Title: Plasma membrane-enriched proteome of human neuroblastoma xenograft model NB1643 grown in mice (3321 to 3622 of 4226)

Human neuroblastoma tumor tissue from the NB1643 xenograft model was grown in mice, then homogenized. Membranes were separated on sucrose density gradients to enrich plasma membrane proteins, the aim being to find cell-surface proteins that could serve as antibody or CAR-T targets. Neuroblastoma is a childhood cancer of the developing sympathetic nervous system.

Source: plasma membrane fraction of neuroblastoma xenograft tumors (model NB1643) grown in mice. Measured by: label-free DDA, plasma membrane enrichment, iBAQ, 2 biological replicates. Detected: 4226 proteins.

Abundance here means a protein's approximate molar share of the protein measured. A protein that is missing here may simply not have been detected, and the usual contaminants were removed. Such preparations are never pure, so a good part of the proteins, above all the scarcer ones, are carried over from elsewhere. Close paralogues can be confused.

rank,gene name,name,abundance (ppm)
3321,ST6GALNAC3,"Alpha-N-acetylgalactosaminide alpha-2,6-sialyltransferase 3",4.2
3322,FBXO17,F-box only protein 17,4.2
3323,GNPDA2,Glucosamine-6-phosphate deaminase 2,4.2
3324,AKR1C3,Aldo-keto reductase family 1 member C3,4.2
3325,PTPRK,Receptor-type tyrosine-protein phosphatase kappa,4.2
3326,BPGM,Bisphosphoglycerate mutase,4.2
3327,TMEM248,Transmembrane protein 248,4.2
3328,ORC2,Origin recognition complex subunit 2,4.2
3329,IVD,"Isovaleryl-CoA dehydrogenase, mitochondrial",4.2
3330,METTL9,Protein-L-histidine N-pros-methyltransferase,4.1
3331,SPAG7,Sperm-associated antigen 7,4.1
3332,RALGAPA1,Ral GTPase-activating protein subunit alpha-1,4.1
3333,HSPA14,Heat shock 70 kDa protein 14,4.1
3334,MIOS,GATOR2 complex protein MIOS,4.1
3335,THRAP3,Thyroid hormone receptor-associated protein 3,4.1
3336,TSPAN9,Tetraspanin-9,4.1
3337,GIT2,ARF GTPase-activating protein GIT2,4.1
3338,STRN,Striatin,4.1
3339,PRPF4,U4/U6 small nuclear ribonucleoprotein Prp4,4.1
3340,SLC9A7,Sodium/hydrogen exchanger 7,4.1
3341,CCDC85C,Coiled-coil domain-containing protein 85C,4.1
3342,MACROD1,ADP-ribose glycohydrolase MACROD1,4.1
3343,MRPS22,Small ribosomal subunit protein mS22,4.1
3344,ADO,2-aminoethanethiol dioxygenase,4.1
3345,ZC3HAV1L,Zinc finger CCCH-type antiviral protein 1-like,4.1
3346,GMIP,GEM-interacting protein,4.1
3347,PDS5A,Sister chromatid cohesion protein PDS5 homolog A,4.1
3348,SYNRG,Synergin gamma,4
3349,THOC2,THO complex subunit 2,4
3350,MARCHF6,E3 ubiquitin-protein ligase MARCHF6,4
3351,INPP5K,Inositol polyphosphate 5-phosphatase K,4
3352,BNIP3,BCL2/adenovirus E1B 19 kDa protein-interacting protein 3,4
3353,NOMO1,BOS complex subunit NOMO1,4
3354,ANKMY2,Ankyrin repeat and MYND domain-containing protein 2,4
3355,DRAM2,DNA damage-regulated autophagy modulator protein 2,4
3356,SF3A1,Splicing factor 3A subunit 1,4
3357,CSTF1,Cleavage stimulation factor subunit 1,4
3358,SUCO,SUN domain-containing ossification factor,4
3359,UFD1,Ubiquitin recognition factor in ER-associated degradation protein 1,4
3360,C8B,Complement component C8 beta chain,4
3361,ROR1,Inactive tyrosine-protein kinase transmembrane receptor ROR1,3.9
3362,LONP2,"Lon protease homolog 2, peroxisomal",3.9
3363,CNTNAP1,Contactin-associated protein 1,3.9
3364,PCDHGC3,Protocadherin gamma-C3,3.9
3365,TARS2,"Threonine--tRNA ligase, mitochondrial",3.9
3366,DNAJC30,"DnaJ homolog subfamily C member 30, mitochondrial",3.9
3367,ASIC4,Acid-sensing ion channel 4,3.9
3368,UBLCP1,Ubiquitin-like domain-containing CTD phosphatase 1,3.9
3369,COMTD1,Catechol O-methyltransferase domain-containing protein 1,3.9
3370,ACVR1B,Activin receptor type-1B,3.9
3371,POGZ,Pogo transposable element with ZNF domain,3.9
3372,SRCIN1,SRC kinase signaling inhibitor 1,3.9
3373,FUBP3,Far upstream element-binding protein 3,3.9
3374,ATP13A3,Polyamine-transporting ATPase 13A3,3.9
3375,RGS19,Regulator of G-protein signaling 19,3.9
3376,AK3,"GTP:AMP phosphotransferase AK3, mitochondrial",3.9
3377,HAUS8,HAUS augmin-like complex subunit 8,3.8
3378,PTGR1,Prostaglandin reductase 1,3.8
3379,DDX23,Probable ATP-dependent RNA helicase DDX23,3.8
3380,ASH2L,Set1/Ash2 histone methyltransferase complex subunit ASH2,3.8
3381,PRPF6,Pre-mRNA-processing factor 6,3.8
3382,SAP30BP,SAP30-binding protein,3.8
3383,APOOL,MICOS complex subunit MIC27,3.8
3384,VANGL1,Vang-like protein 1,3.8
3385,GSS,Glutathione synthetase,3.8
3386,GTF3C4,General transcription factor 3C polypeptide 4,3.8
3387,TCF4,Transcription factor 4,3.8
3388,FAM163A,Protein FAM163A,3.8
3389,MRPL20,Large ribosomal subunit protein bL20m,3.8
3390,ANKIB1,Ankyrin repeat and IBR domain-containing protein 1,3.8
3391,RRP1B,Ribosomal RNA processing protein 1 homolog B,3.7
3392,ATL3,Atlastin-3,3.7
3393,CPSF7,Cleavage and polyadenylation specificity factor subunit 7,3.7
3394,HIF1AN,Hypoxia-inducible factor 1-alpha inhibitor,3.7
3395,MTARC2,Mitochondrial amidoxime reducing component 2,3.7
3396,ST7,Suppressor of tumorigenicity 7 protein,3.7
3397,HIBADH,"3-hydroxyisobutyrate dehydrogenase, mitochondrial",3.7
3398,CPLX1,Complexin-1,3.7
3399,PLD5,Inactive phospholipase D5,3.7
3400,GRIPAP1,GRIP1-associated protein 1,3.7
3401,QSOX1,Sulfhydryl oxidase 1,3.7
3402,AAMP,Angio-associated migratory cell protein,3.7
3403,LRRC42,Leucine-rich repeat-containing protein 42,3.7
3404,TBC1D17,TBC1 domain family member 17,3.7
3405,NSUN2,RNA cytosine C(5)-methyltransferase NSUN2,3.7
3406,DTX3,Probable E3 ubiquitin-protein ligase DTX3,3.7
3407,MAB21L1,Putative nucleotidyltransferase MAB21L1,3.7
3408,SFRP1,Secreted frizzled-related protein 1,3.7
3409,RCOR1,REST corepressor 1,3.6
3410,HEXB,Beta-hexosaminidase subunit beta,3.6
3411,RINT1,RAD50-interacting protein 1,3.6
3412,IQGAP2,Ras GTPase-activating-like protein IQGAP2,3.6
3413,CNOT10,CCR4-NOT transcription complex subunit 10,3.6
3414,MVB12A,Multivesicular body subunit 12A,3.6
3415,PLOD3,Multifunctional procollagen lysine hydroxylase and glycosyltransferase LH3,3.6
3416,CDKAL1,Threonylcarbamoyladenosine tRNA methylthiotransferase,3.6
3417,LIG1,DNA ligase 1,3.6
3418,ITGB3,Integrin beta-3,3.6
3419,NAV1,Neuron navigator 1,3.6
3420,PTPRN,Receptor-type tyrosine-protein phosphatase-like N,3.6
3421,B4GALNT1,"Beta-1,4 N-acetylgalactosaminyltransferase 1",3.6
3422,CABLES1,CDK5 and ABL1 enzyme substrate 1,3.6
3423,OPTN,Optineurin,3.6
3424,HDDC2,5'-deoxynucleotidase HDDC2,3.6
3425,RHOU,Rho-related GTP-binding protein RhoU,3.6
3426,B4GALT4,"Beta-1,4-galactosyltransferase 4",3.6
3427,FAM91A1,Protein FAM91A1,3.6
3428,MBOAT2,Membrane-bound glycerophospholipid O-acyltransferase 2,3.6
3429,VPS11,Vacuolar protein sorting-associated protein 11 homolog,3.6
3430,PTPRA,Receptor-type tyrosine-protein phosphatase alpha,3.6
3431,LMF2,Lipase maturation factor 2,3.6
3432,LSAMP,Limbic system-associated membrane protein,3.6
3433,KLHL22,Kelch-like protein 22,3.6
3434,PXYLP1,2-phosphoxylose phosphatase 1,3.6
3435,KCNQ5,Potassium voltage-gated channel subfamily KQT member 5,3.6
3436,IQSEC1,IQ motif and SEC7 domain-containing protein 1,3.6
3437,GID8,Glucose-induced degradation protein 8 homolog,3.5
3438,ACACA,Acetyl-CoA carboxylase 1,3.5
3439,NCSTN,Nicastrin,3.5
3440,SON,Protein SON,3.5
3441,VPS33A,Vacuolar protein sorting-associated protein 33A,3.5
3442,NUP98,Nuclear pore complex protein Nup98-Nup96,3.5
3443,GUCY1B1,Guanylate cyclase soluble subunit beta-1,3.5
3444,P3H1,Prolyl 3-hydroxylase 1,3.5
3445,ACVR1,Activin receptor type-1,3.5
3446,TJP1,Tight junction protein 1,3.5
3447,SCYL3,Protein-associating with the carboxyl-terminal domain of ezrin,3.5
3448,RCN3,Reticulocalbin-3,3.5
3449,INTS3,Integrator complex subunit 3,3.5
3450,IARS2,"Isoleucine--tRNA ligase, mitochondrial",3.5
3451,SULF2,Extracellular sulfatase Sulf-2,3.5
3452,PRKD2,Serine/threonine-protein kinase D2,3.5
3453,TASOR,Protein TASOR,3.5
3454,SAMHD1,Deoxynucleoside triphosphate triphosphohydrolase SAMHD1,3.5
3455,TMEM181,Transmembrane protein 181,3.5
3456,SPC24,Kinetochore protein Spc24,3.5
3457,ADGRL3,Adhesion G protein-coupled receptor L3,3.5
3458,ADGRB3,Adhesion G protein-coupled receptor B3,3.5
3459,CCDC6,Coiled-coil domain-containing protein 6,3.5
3460,CELSR2,Cadherin EGF LAG seven-pass G-type receptor 2,3.5
3461,NOP16,Nucleolar protein 16,3.5
3462,MRPL13,Large ribosomal subunit protein uL13m,3.4
3463,ARHGEF11,Rho guanine nucleotide exchange factor 11,3.4
3464,RBM28,RNA-binding protein 28,3.4
3465,OSBPL2,Oxysterol-binding protein-related protein 2,3.4
3466,CUX1,Protein CASP,3.4
3467,DHX29,ATP-dependent RNA helicase DHX29,3.4
3468,WNK2,Serine/threonine-protein kinase WNK2,3.4
3469,ZFAND1,AN1-type zinc finger protein 1,3.4
3470,GTF2E1,General transcription factor IIE subunit 1,3.4
3471,PTPRD,Receptor-type tyrosine-protein phosphatase delta,3.4
3472,KBTBD6,Kelch repeat and BTB domain-containing protein 6,3.4
3473,SWAP70,Switch-associated protein 70,3.4
3474,HOOK1,Protein Hook homolog 1,3.4
3475,RBM14,RNA-binding protein 14,3.4
3476,MTNAP1,Mitochondrial nucleoid-associated protein 1,3.3
3477,G6PD,Glucose-6-phosphate 1-dehydrogenase,3.3
3478,RABGAP1L,Rab GTPase-activating protein 1-like,3.3
3479,CPNE2,Copine-2,3.3
3480,TMEM145,Transmembrane protein 145,3.3
3481,PIPSL,Putative PIP5K1A and PSMD4-like protein,3.3
3482,SKIC2,Superkiller complex protein 2,3.3
3483,KNTC1,Kinetochore-associated protein 1,3.3
3484,VCAM1,Vascular cell adhesion protein 1,3.3
3485,SMYD3,Histone-lysine N-methyltransferase SMYD3,3.3
3486,RRBP1,Ribosome-binding protein 1,3.3
3487,CAPN6,Calpain-6,3.3
3488,HSPA1L,Heat shock 70 kDa protein 1-like,3.3
3489,CHST14,Carbohydrate sulfotransferase 14,3.3
3490,SLC25A25,Mitochondrial adenyl nucleotide antiporter SLC25A25,3.3
3491,SLC12A6,Solute carrier family 12 member 6,3.3
3492,NOSIP,Nitric oxide synthase-interacting protein,3.3
3493,SERINC3,Serine incorporator 3,3.2
3494,VEZF1,Vascular endothelial zinc finger 1,3.2
3495,FAM3A,Protein FAM3A,3.2
3496,PBX1,Pre-B-cell leukemia transcription factor 1,3.2
3497,GOLGA2,Golgin subfamily A member 2,3.2
3498,GTF3C1,General transcription factor 3C polypeptide 1,3.2
3499,HMGCR,3-hydroxy-3-methylglutaryl-coenzyme A reductase,3.2
3500,POM121,Nuclear envelope pore membrane protein POM 121,3.2
3501,IPO13,Importin-13,3.2
3502,AVL9,Late secretory pathway protein AVL9 homolog,3.2
3503,THOC5,THO complex subunit 5,3.2
3504,RPH3A,Rabphilin-3A,3.2
3505,CRYZL1,Quinone oxidoreductase-like protein 1,3.2
3506,ADI1,Acireductone dioxygenase,3.2
3507,UBXN6,UBX domain-containing protein 6,3.2
3508,ITPR1,"Inositol 1,4,5-trisphosphate-gated calcium channel ITPR1",3.2
3509,RNF14,E3 ubiquitin-protein ligase RNF14,3.2
3510,CDC42BPB,Serine/threonine-protein kinase MRCK beta,3.2
3511,MYCN,N-myc proto-oncogene protein,3.2
3512,WDR37,WD repeat-containing protein 37,3.2
3513,FKBP5,Peptidyl-prolyl cis-trans isomerase FKBP5,3.2
3514,RABGEF1,Rab5 GDP/GTP exchange factor,3.2
3515,MRPL46,Large ribosomal subunit protein mL46,3.2
3516,ITGA2B,Integrin alpha-IIb,3.1
3517,SEPTIN8,Septin-8,3.1
3518,PEX3,Peroxisomal biogenesis factor 3,3.1
3519,IVNS1ABP,Influenza virus NS1A-binding protein,3.1
3520,FIP1L1,Pre-mRNA 3'-end-processing factor FIP1,3.1
3521,IFT27,Intraflagellar transport protein 27 homolog,3.1
3522,ORC4,Origin recognition complex subunit 4,3.1
3523,RBFOX2/RBFOX1,RNA binding protein fox-1 homolog 2,3.1
3524,TMCC3,Transmembrane and coiled-coil domain protein 3,3.1
3525,PDS5B,Sister chromatid cohesion protein PDS5 homolog B,3.1
3526,JAKMIP2,Janus kinase and microtubule-interacting protein 2,3.1
3527,SCD5,Stearoyl-CoA desaturase 5,3.1
3528,PON1,Serum paraoxonase/arylesterase 1,3.1
3529,CPSF3,Cleavage and polyadenylation specificity factor subunit 3,3.1
3530,SCN3A,Sodium channel protein type 3 subunit alpha,3.1
3531,SLK,STE20-like serine/threonine-protein kinase,3.1
3532,WDR11,WD repeat-containing protein 11,3.1
3533,TCOF1,Treacle protein,3.1
3534,TRMT1,tRNA (guanine(26)-N(2))-dimethyltransferase,3.1
3535,GALNT1,Polypeptide N-acetylgalactosaminyltransferase 1,3.1
3536,PABPC4,Polyadenylate-binding protein 4,3.1
3537,B4GAT1,"Beta-1,4-glucuronyltransferase 1",3.1
3538,BRAT1,Integrator complex assembly factor BRAT1,3.1
3539,GLUL,Glutamine synthetase,3.1
3540,TBC1D23,TBC1 domain family member 23,3.1
3541,MCC,Colorectal mutant cancer protein,3.1
3542,ZDHHC6,Palmitoyltransferase ZDHHC6,3.1
3543,MAPK8IP3,C-Jun-amino-terminal kinase-interacting protein 3,3
3544,DHX30,ATP-dependent RNA helicase DHX30,3
3545,PPFIA1,Liprin-alpha-1,3
3546,NDUFAF1,"Complex I intermediate-associated protein 30, mitochondrial",3
3547,CGN,Cingulin,3
3548,MTX3,Metaxin-3,3
3549,CALD1,Caldesmon,3
3550,SYT17,Synaptotagmin-17,3
3551,SLIT1,Slit homolog 1 protein,3
3552,SYT4,Synaptotagmin-4,3
3553,AS3MT,Arsenite methyltransferase,3
3554,DAAM1,Disheveled-associated activator of morphogenesis 1,3
3555,TOR3A,Torsin-3A,3
3556,FAHD2A/FAHD2B,"Oxaloacetate tautomerase FAHD2A, mitochondrial",3
3557,ZDHHC15,Palmitoyltransferase ZDHHC15,3
3558,PNPLA6,Patatin-like phospholipase domain-containing protein 6,3
3559,TAB1,TGF-beta-activated kinase 1 and MAP3K7-binding protein 1,3
3560,PPDPF,Pancreatic progenitor cell differentiation and proliferation factor,3
3561,COG7,Conserved oligomeric Golgi complex subunit 7,3
3562,GCFC2,Intron Large complex component GCFC2,3
3563,DVL3,Segment polarity protein dishevelled homolog DVL-3,3
3564,PRIM1,DNA primase small subunit,3
3565,AKAP5,A-kinase anchor protein 5,2.9
3566,SIX3/SIX6,Homeobox protein SIX3,2.9
3567,ARHGAP22,Rho GTPase-activating protein 22,2.9
3568,RNF130,E3 ubiquitin-protein ligase RNF130,2.9
3569,RTF1,RNA polymerase-associated protein RTF1 homolog,2.9
3570,NIT1,Deaminated glutathione amidase,2.9
3571,SCYL2,SCY1-like protein 2,2.9
3572,ADAM22,Disintegrin and metalloproteinase domain-containing protein 22,2.9
3573,SRGAP3,SLIT-ROBO Rho GTPase-activating protein 3,2.9
3574,WDR3,WD repeat-containing protein 3,2.9
3575,GRM1,Metabotropic glutamate receptor 1,2.9
3576,MOCS3,Adenylyltransferase and sulfurtransferase MOCS3,2.9
3577,SCYL1,N-terminal kinase-like protein,2.9
3578,NHERF1,Na(+)/H(+) exchange regulatory cofactor NHE-RF1,2.8
3579,ITSN1,Intersectin-1,2.8
3580,FAM98A,Protein FAM98A,2.8
3581,LPL,Lipoprotein lipase,2.8
3582,DDX20,Probable ATP-dependent RNA helicase DDX20,2.8
3583,MTR,Methionine synthase,2.8
3584,RELN,Reelin,2.8
3585,SPATS2L,SPATS2-like protein,2.8
3586,CSGALNACT2,Chondroitin sulfate N-acetylgalactosaminyltransferase 2,2.8
3587,LRCH2,Leucine-rich repeat and calponin homology domain-containing protein 2,2.8
3588,BAG2,BAG family molecular chaperone regulator 2,2.8
3589,KIF26A,Kinesin-like protein KIF26A,2.8
3590,CEP97,Centrosomal protein of 97 kDa,2.8
3591,LLGL1,Lethal(2) giant larvae protein homolog 1,2.8
3592,KIF26B,Kinesin-like protein KIF26B,2.8
3593,PPP1R18,Phostensin,2.8
3594,STK38,Serine/threonine-protein kinase 38,2.7
3595,MDN1,Midasin,2.7
3596,CIAO1,Probable cytosolic iron-sulfur protein assembly protein CIAO1,2.7
3597,WNK1,Serine/threonine-protein kinase WNK1,2.7
3598,XPO6,Exportin-6,2.7
3599,COG4,Conserved oligomeric Golgi complex subunit 4,2.7
3600,FER,Tyrosine-protein kinase Fer,2.7
3601,NOS1,Nitric oxide synthase 1,2.7
3602,ERBIN,Erbin,2.7
3603,RPS6KA5,Ribosomal protein S6 kinase alpha-5,2.7
3604,U2SURP,U2 snRNP-associated SURP motif-containing protein,2.7
3605,MCF2L,Guanine nucleotide exchange factor DBS,2.7
3606,CERT1,Ceramide transfer protein,2.7
3607,BOP1,Ribosome biogenesis protein BOP1,2.7
3608,MVK,Mevalonate kinase,2.7
3609,HIP1,Huntingtin-interacting protein 1,2.7
3610,STAU1,Double-stranded RNA-binding protein Staufen homolog 1,2.7
3611,LDLR,Low-density lipoprotein receptor,2.7
3612,VASP,Vasodilator-stimulated phosphoprotein,2.7
3613,SIPA1L2,Signal-induced proliferation-associated 1-like protein 2,2.7
3614,BICD1,Protein bicaudal D homolog 1,2.7
3615,MTA1,Metastasis-associated protein MTA1,2.7
3616,IRS2,Insulin receptor substrate 2,2.7
3617,SOS1,Son of sevenless homolog 1,2.6
3618,ASCC3,Activating signal cointegrator 1 complex subunit 3,2.6
3619,ATG101,Autophagy-related protein 101,2.6
3620,DHRS13,Dehydrogenase/reductase SDR family member 13,2.6
3621,MACF1,"Microtubule-actin cross-linking factor 1, isoforms 1/2/3/4/5",2.6
3622,TERF2,Telomeric repeat-binding factor 2,2.6